Title: Felis catus Ankyrin 1 (ANK1)

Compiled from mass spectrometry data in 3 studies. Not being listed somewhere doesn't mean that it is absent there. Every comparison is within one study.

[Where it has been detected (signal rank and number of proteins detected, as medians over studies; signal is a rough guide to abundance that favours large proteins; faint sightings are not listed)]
  blood; #19 of 55 (1 study)
  skeletal muscle; #1300 of 2100 (1 study)
  connective tissue; #1200 of 1800 (1 study)
  renal medulla; #1600 of 2400 (1 study)